ATP synthase-coupling factor 6, mitochondrial (atp5j) in Danio rerio [B8JM34]

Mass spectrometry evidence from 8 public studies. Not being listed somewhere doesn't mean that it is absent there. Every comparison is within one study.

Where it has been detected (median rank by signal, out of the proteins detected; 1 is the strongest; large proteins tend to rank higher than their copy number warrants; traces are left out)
- endothelial cells  no. 36 of 2000 (1 study)
- ventricle  no. 180 of 5000 (1 study)
- atrium  no. 200 of 5300 (1 study)
- larval trunk  no. 240 of 5700 (1 study)
- heart ventricle  no. 96 of 440 (1 study)
- eye  no. 200 of 560 (1 study)
- larva  no. 740 of 3700 (2 studies, 200 to 1300)
- embryo  no. 1200 of 7700 (1 study)

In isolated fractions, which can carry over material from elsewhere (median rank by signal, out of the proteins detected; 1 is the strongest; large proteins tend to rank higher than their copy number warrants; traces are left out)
- heart ventricle, half-decellularized extracellular matrix  no. 100 of 370 (1 study)